# Cavia porcellus FAM120A (Uncharacterized protein)

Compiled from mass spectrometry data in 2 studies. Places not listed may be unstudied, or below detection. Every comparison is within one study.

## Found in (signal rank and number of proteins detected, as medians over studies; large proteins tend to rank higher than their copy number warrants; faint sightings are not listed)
- retina  no. 310 of 6600 (1 study)
- choroid  no. 510 of 6700 (1 study)
- sclera  no. 570 of 6100 (1 study)

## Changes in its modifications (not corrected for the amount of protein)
- T506 phosphorylation (XP_003468127.1): aortic constriction plus isoproterenol heart failure vs sham control, in left ventricle free wall of guinea pig hearts: 1.5-fold higher (n=4)